## rpoC1 (DNA-directed RNA polymerase subunit beta') in Arabidopsis thaliana

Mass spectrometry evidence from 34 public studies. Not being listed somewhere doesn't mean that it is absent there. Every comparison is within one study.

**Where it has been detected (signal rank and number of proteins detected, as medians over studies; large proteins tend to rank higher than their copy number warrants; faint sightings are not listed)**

- seedling: rank 1800 of 4800 (12 studies, middle half 1400 to 2400)
- seedling (Arabidopsis thaliana with Actinacidiphila cocklensis): rank 1300 of 2400 (1 study)
- seedling (Arabidopsis thaliana with Actinacidiphila bryophytorum): rank 1400 of 2400 (1 study)
- shoot: rank 1900 of 4100 (4 studies, 820 to 3100)
- rosette: rank 2100 of 4600 (2 studies, 1700 to 2500)
- leaf: rank 1800 of 3200 (3 studies, 1400 to 2700)
- whole plant: rank 2600 of 4600 (5 studies, 1400 to 3600)

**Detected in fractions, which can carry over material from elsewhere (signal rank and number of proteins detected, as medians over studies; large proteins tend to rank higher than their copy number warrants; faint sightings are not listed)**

- inflorescence, nuclei-enriched extract: rank 500 of 3200 (1 study)
- leaf nuclei, nuclear extract: rank 360 of 1600 (1 study)
- leaf, cell wall: rank 530 of 2300 (1 study)
- shoot, thylakoids: rank 690 of 2600 (1 study)

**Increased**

- imbibed (48 h) vs after-ripened seeds, monosomal fraction — seeds of Arabidopsis thaliana accession Col-0 — 8.3× (n=3)
- imbibed (48 h) vs freshly harvested seeds, polysomal fraction — seeds of Arabidopsis thaliana accession Col-0 — 37× (n=3)
- clpc1 mutant vs wild type — seedlings of Arabidopsis thaliana Col-0 — 2.1× (n=3)
- 24 h white light vs 0 h (etiolated) — whole seedlings of Arabidopsis thaliana Col-0 grown 3 days in the dark — 3.6× (n=3)
- 48 h white light vs 0 h (etiolated) — whole seedlings of Arabidopsis thaliana Col-0 grown 3 days in the dark — 5.1× (n=3)
- 72 h white light vs 0 h (etiolated) — whole seedlings of Arabidopsis thaliana Col-0 grown 3 days in the dark — 4.3× (n=3)
- 96 h white light vs 0 h (etiolated) — whole seedlings of Arabidopsis thaliana Col-0 grown 3 days in the dark — 3.1× (n=3)

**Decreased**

- Cvi-0 vs Col-0, imbibed seeds, monosomal fraction — seeds of Arabidopsis thaliana accession Cvi-0 vs seeds of Arabidopsis thaliana accession Col-0 — 13× (n=3)
- Cvi-0 vs Col-0, imbibed seeds, polysomal fraction — seeds of Arabidopsis thaliana accession Cvi-0 vs seeds of Arabidopsis thaliana accession Col-0 — 9.1× (n=3)
- bpg2 mutant with heterozygous uS10c deletion vs wild type — 3-day-old Arabidopsis thaliana seedlings — 1.8× (n=3)
- 150 mM NaCl for 2 days vs untreated, in Col-0 — seedlings of Arabidopsis thaliana Col-0 — 1.9× (n=3)
- lincomycin vs untreated, in Col-0 — 6-day-old Arabidopsis thaliana Col-0 seedlings — quantified only in Col-0 control (n=3)
- carbon starvation vs control with carbon — Arabidopsis thaliana Col-0 plants — 3.7× (n=4)
- nitrogen starvation vs control with nitrogen — Arabidopsis thaliana Col-0 plants — 5.9× (n=4)
- carbon starvation vs control with carbon, in atg5 knockout — Arabidopsis thaliana plants — quantified only in atg5 control (n=4)
- nitrogen starvation vs control with nitrogen, in atg5 knockout — Arabidopsis thaliana plants — 7.9× (n=4); this study has 4 more such comparisons

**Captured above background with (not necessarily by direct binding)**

- YFP-RH3 pull-down vs untransformed control, Pst DC3000 hrcC- inoculated — anti-GFP pull-downs from leaves of adult Arabidopsis thaliana plants inoculated with Pseudomonas syringae pv. tomato DC3000 hrcC- — 9.5× (n=3)
- YFP-RH3 pull-down vs untransformed control, Pst DC3000 (HopZ1a) inoculated — anti-GFP pull-downs from leaves of adult Arabidopsis thaliana plants inoculated with Pseudomonas syringae pv. tomato DC3000 (HopZ1a) — 3.2× (n=3)
- ERC1-TurboID pull-down vs TurboID alone — streptavidin pull-downs of biotinylated proteins from Arabidopsis thaliana seedlings expressing TurboID — 3.7× (n=3)
- 3HA-mCherry-FD pull-down vs control pull-down — anti-HA pull-downs of nuclear extracts from Arabidopsis thaliana seedlings — 5.5× (n=3)